## Nfkbiz, NF-kappa-B inhibitor zeta, Mus musculus [Q9EST8]

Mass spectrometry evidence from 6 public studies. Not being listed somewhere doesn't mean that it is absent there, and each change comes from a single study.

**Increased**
splenic CD23+ B cells from mice, purified and stimulated in vitro | TLR9 ligand added vs none, in wild-type B cells stimulated with anti-IgM and anti-CD40 | 13-fold (n=4)
splenic CD23+ B cells from mice, purified and stimulated in vitro | TLR9 ligand added vs none, in Rock1 knockout B cells stimulated with anti-IgM and anti-CD40 | 13-fold (n=4)
neutrophil extracellular traps released by mouse bone marrow neutrophils | LPS vs unstimulated | 4-fold (n=3)
EpCAM+ colonic epithelial cells sorted from distal colon of C57BL/6 mice | wild-type C. rodentium-attached cells (6 dpi) vs uninfected | 4-fold (n=3)
EpCAM+ colonic epithelial cells sorted from distal colon of C57BL/6 mice | CRM12 C. rodentium-attached cells (6 dpi) vs uninfected | 3.2-fold (n=3)
immortalised bone marrow-derived macrophages (iBMDM) from mice, control sgRNA | LPS (12 h) vs untreated | quantified only in WT LPS 12 h (n=4)
intestinal epithelial cells isolated from the colon of mice | wild-type Citrobacter rodentium infection vs uninfected | 1.9-fold (n=2)
MutuDC dendritic cell line from mouse | CpG vs mock | quantified only in CpG (n=3)